kpna6 (Importin subunit alpha), Danio rerio

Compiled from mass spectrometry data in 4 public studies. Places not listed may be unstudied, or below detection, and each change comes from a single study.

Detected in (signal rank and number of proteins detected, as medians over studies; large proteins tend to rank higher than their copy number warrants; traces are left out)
• embryo | no. 3000 of 5700 (2 studies, 1900 to 4100)
• sperm | no. 3300 of 4700 (1 study)
• PAC2 cells | no. 4000 of 6400 (1 study)

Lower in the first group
• zebrafish PAC2 embryonic cell line cultured cells; day 28 (late stationary phase) vs day 4 (early exponential phase): 1.6× (n=3)
• zebrafish PAC2 embryonic cell line cultured cells; day 18 (early stationary phase) vs day 7 (mid-exponential phase): 1.7× (n=3)